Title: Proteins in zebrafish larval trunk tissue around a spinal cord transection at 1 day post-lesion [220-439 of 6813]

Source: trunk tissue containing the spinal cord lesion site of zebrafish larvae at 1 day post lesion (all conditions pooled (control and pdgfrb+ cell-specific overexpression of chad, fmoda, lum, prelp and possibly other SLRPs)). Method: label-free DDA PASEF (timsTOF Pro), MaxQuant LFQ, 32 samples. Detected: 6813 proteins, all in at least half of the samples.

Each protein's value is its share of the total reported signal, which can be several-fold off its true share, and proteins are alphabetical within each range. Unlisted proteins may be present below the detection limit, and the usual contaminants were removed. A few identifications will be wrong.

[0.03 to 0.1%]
- A0A2R8PVJ3, WD repeat domain 1
- acaa2, Acetyl-CoA acyltransferase 2
- acat1, Acetyl-CoA acetyltransferase, mitochondrial
- acta1a, Actin alpha 1, skeletal muscle a
- actbb, Actin, cytoplasmic 2
- actn4, Actinin, alpha 4
- actr3, Actin-related protein 3
- aep1, Aerolysin-like protein
- ahcy, Adenosylhomocysteinase
- ahnak, AHNAK nucleoprotein
- aldh2.2, Aldehyde dehydrogenase 2 family member, tandem duplicate 2
- aldh4a1, Delta-1-pyrroline-5-carboxylate dehydrogenase, mitochondrial
- aldh6a1, Aldehyde dehydrogenase 6 family, member A1
- aldoaa, Fructose-bisphosphate aldolase
- and3, Actinodin3
- anxa1b, Annexin
- anxa1c, Annexin
- anxa2a, Annexin
- anxa6, Annexin
- apoba, Apolipoprotein Ba
- apoc1l, Apolipoprotein C-I
- arf1l, ADP-ribosylation factor 1
- arhgdia, Rho GDP dissociation inhibitor (GDI) alpha
- atp1a1a.1, Sodium/potassium-transporting ATPase subunit alpha
- atp1a1a.4, Sodium/potassium-transporting ATPase subunit alpha
- atp1b1a, Sodium/potassium-transporting ATPase subunit beta
- atp5c1, ATP synthase subunit gamma
- atp5h, ATP synthase subunit d, mitochondrial
- atp5l, ATP synthase subunit
- bckdhb, Branched chain keto acid dehydrogenase E1 subunit beta
- c1qbp, Complement component 1 Q subcomponent-binding protein, mitochondrial
- calm1a, Calmodulin
- calr3a, Calreticulin
- calr3b, Calreticulin
- canx, Calnexin
- cap1, Adenylyl cyclase-associated protein
- capzb, F-actin-capping protein subunit beta
- casq2, Calsequestrin
- cct2, Chaperonin-containing TCP1, subunit 2 (beta)
- cct4, T-complex protein 1 subunit delta
- cilp, Cartilage intermediate layer protein, nucleotide pyrophosphohydrolase
- ckbb, Creatine kinase
- ckmt2b, Creatine kinase
- cltca, Clathrin heavy chain
- col11a1a, Collagen, type XI, alpha 1a
- col11a2, Collagen, type XI, alpha 2
- col12a1a, Collagen, type XII, alpha 1a
- col12a1b, Collagen, type XII, alpha 1b
- col2a1a, Collagen, type II, alpha 1a
- col5a1, Procollagen, type V, alpha 1
- col6a1, Collagen, type VI, alpha 1
- cox5ab, Cytochrome c oxidase polypeptide Va
- cpda, Carboxypeptidase D
- cs, Citrate synthase, mitochondrial
- CT955967.1, Lysine (K)-specific demethylase 2Ab
- ctnna1, Catenin alpha-1
- ctsla, Cathepsin La
- ddost, Dolichyl-diphosphooligosaccharide--protein glycosyltransferase 48 kDa subunit
- dldh, Dihydrolipoyl dehydrogenase
- dnaja2, DnaJ (Hsp40) homolog, subfamily A, member 2
- dnajc6, DnaJ (Hsp40) homolog, subfamily C, member 6
- dspb, Desmoplakin-B
- dynll1, Dynein light chain
- eef1g, Elongation factor 1-gamma
- efhd2, EF-hand domain family, member D2
- eif5a2, Eukaryotic translation initiation factor 5A
- emilin1b, Elastin microfibril interfacer 1b
- eno1a, 2-phospho-D-glycerate hydro-lyase
- eppk1, Epiplakin 1
- etfa, Electron transfer flavoprotein subunit alpha
- exoc5, Exocyst complex component 5
- fabp3, Fatty acid-binding protein 3, muscle and heart
- fga, Fibrinopeptide A
- fgb, Fibrinogen beta chain
- fgg, Fgg protein
- fh, Fumarate hydratase, mitochondrial
- fkbp1aa, Peptidylprolyl isomerase
- flot1b, Flotillin
- flot2a, Flotillin-2a
- fn1a, Fibronectin
- gdi2, Rab GDP dissociation inhibitor
- gga1, Golgi-associated, gamma adaptin ear-containing, ARF-binding protein 1
- gnb1, Guanine nucleotide-binding protein G(I)/G(S)/G(T) subunit beta-1
- got1, Aspartate aminotransferase
- got2b, Aspartate aminotransferase
- gpd1c, Glycerol-3-phosphate dehydrogenase
- gstm, Glutathione transferase
- gyg1a, Glycogenin 1
- hadh, Hydroxyacyl-CoA dehydrogenase
- hadhab, Enoyl-CoA hydratase
- hadhb, Hydroxyacyl-CoA dehydrogenase trifunctional multienzyme complex subunit beta
- hdlbpa, High density lipoprotein-binding protein a
- hnrnpa0b, Heterogeneous nuclear ribonucleoprotein A0b
- hnrnpa0l, Heterogeneous nuclear ribonucleoprotein A0,-like
- hnrnpaba, Heterogeneous nuclear ribonucleoprotein A/B
- hnrnpabb, Heterogeneous nuclear ribonucleoprotein A/Bb
- hp1bp3, Heterochromatin protein 1-binding protein 3
- hsdl2, Hydroxysteroid dehydrogenase-like protein 2
- hspb1, Heat shock 27 kDa protein
- hspe1, Heat shock 10 protein 1
- icn2, Protein S100
- igfn1.3, Immunoglobulin-like and fibronectin type III domain-containing 1, tandem duplicate 3
- kera, Keratocan
- khdrbs1a, KH domain-containing, RNA-binding, signal transduction-associated 1a
- lamc1, Laminin subunit gamma-1
- lbr, 3-beta-hydroxysterol Delta (14)-reductase
- lcp1, Plastin-2
- lmnb2, Lamin B2
- lrrc1, Leucine-rich repeat-containing 1
- matn3a, Matn3a protein
- matn4, Matrilin-4
- mdh1aa, Malate dehydrogenase
- me2, Malic enzyme
- me3, Malic enzyme
- msna, Moesin a
- mtpn, Myotrophin
- mvp, Major vault protein
- mybpc2b, Myosin-binding protein Cb
- myh7ba, Myosin, heavy chain 7B, cardiac muscle, beta a
- myh9a, Myosin, heavy chain 9a, non-muscle
- myh9b, Myosin, heavy chain 9b, non-muscle
- myom1b, Myomesin 1b
- myoz1b, Myozenin 1b
- nap1l1, Nap1l1 protein
- ndufa5, Complex I subunit B13
- ndufab1b, Acyl carrier protein
- ndufb6, Complex I-B17
- ndufs1, NADH-ubiquinone oxidoreductase 75 kDa subunit, mitochondrial
- ndufs2, Complex I-49kD
- ndufs7, Complex I-20kD
- nid1a, Nidogen 1a
- ogdha, Oxoglutarate dehydrogenase (succinyl-transferring)
- pdhb, Pyruvate dehydrogenase E1 component subunit beta
- pdia3, Protein disulfide-isomerase
- pgam2, Phosphoglycerate mutase
- plcg2, 1-phosphatidylinositol 4,5-bisphosphate phosphodiesterase gamma
- plecb, Plectin b
- pls3, Plastin-3
- pogza, Pogo transposable element-derived with ZNF domain a
- prdx2, Peroxiredoxin-1
- prdx3, Peroxiredoxin 3
- pygma, Alpha-1,4 glucan phosphorylase
- ran, GTP-binding nuclear protein Ran
- rbm4.3, RNA-binding motif protein 4.3
- rpl11, 60S ribosomal protein L11
- rpl13a, 60S ribosomal protein L13a
- rpl18a, Large ribosomal subunit protein eL20
- rpl19, Large ribosomal subunit protein eL19
- rpl23a, Ribosomal protein L23a
- rpl24, Large ribosomal subunit protein eL24
- rpl27, Large ribosomal subunit protein eL27
- rpl34, Large ribosomal subunit protein eL34
- rpl35a, 60S ribosomal protein L35a
- rpl38, 60S ribosomal protein L38
- rpl4, Ribosomal protein L4
- rplp2, 60S acidic ribosomal protein P2
- rpn1, Dolichyl-diphosphooligosaccharide--protein glycosyltransferase subunit 1
- rps11, 40S ribosomal protein S11
- rps14, Ribosomal protein S14
- rps15, 40S ribosomal protein S15
- rps15a, Small ribosomal subunit protein uS8
- rps17, 40S ribosomal protein S17
- rps21, Small ribosomal subunit protein eS21
- rps25, Small ribosomal subunit protein eS25
- rps26, 40S ribosomal protein S26
- rps3a, Small ribosomal subunit protein eS1
- rps6, 40S ribosomal protein S6
- rps9, 40S ribosomal protein S9
- rtn3, Reticulon
- rtn4a, Reticulon
- ryr1b, Ryanodine receptor 1
- ryr3, Ryanodine receptor 3
- s100a10b, Protein S100
- sdha, Succinate dehydrogenase [ubiquinone] flavoprotein subunit, mitochondrial
- serpinb1l4, Serpin peptidase inhibitor, clade B (ovalbumin), member 14
- setb, SET nuclear proto-oncogene b
- si:ch211-140m22.7, ATP synthase peripheral stalk subunit F6
- si:ch211-153b23.5, Si:ch211-153b23.5
- si:ch211-194i10.5, ATP synthase membrane subunit f
- si:dkey-175g6.5, E3 ubiquitin-protein ligase listerin
- si:dkey-183i3.5, Si:dkey-183i3.5
- slc25a11, Solute carrier family 25 member 11
- smyd1a, SET and MYND domain-containing 1a
- sncga, Gamma1b-synuclein
- snrpd1, Small nuclear ribonucleoprotein Sm D1
- sod1, Superoxide dismutase [Cu-Zn]
- sod2, Superoxide dismutase
- spon1b, F-spondin
- ssb, Sjogren syndrome antigen B (Autoantigen La)
- stk3, Serine/threonine-protein kinase 3
- stom, Stomatin
- sucla2, Succinate--CoA ligase
- suclg1, Succinate--CoA ligase
- syncrip, Synaptotagmin-binding, cytoplasmic RNA-interacting protein
- tars, Threonyl-tRNA synthetase
- tfa, Serotransferrin
- timm50, Mitochondrial import inner membrane translocase subunit TIM50
- tktb, Tkt protein
- tmod4, Sk-tropomodulin
- tnca, Zmp:0000000846
- tnnc1b, Slow-specific troponin C
- tpm2, Tropomyosin 2 (beta)
- tpm3, Tropomyosin 3
- tuba1b, Tubulin alpha chain
- uchl1, Ubiquitin carboxyl-terminal hydrolase
- uqcrc2a, Ubiquinol-cytochrome c reductase core protein 2a
- uqcrc2b, Ubiquinol-cytochrome c reductase core protein 2b
- uqcrq, Complex III subunit 8
- vcp, Transitional endoplasmic reticulum ATPase
- vdac1, Voltage-dependent anion-selective channel protein 1
- vtg2, Phosvitin
- xpo1a, Exportin 1 (CRM1 homolog, yeast) a
- ybx1, Y-box-binding protein 1
- ywhabb, 14-3-3 protein beta/alpha-B
- ywhaqb, 14-3-3 protein theta
- zgc:101744, Receptor expression-enhancing protein
- zgc:136930
- zgc:56493, Thioredoxin
- zgc:66156
- zgc:86599, Cytochrome c oxidase polypeptide Vb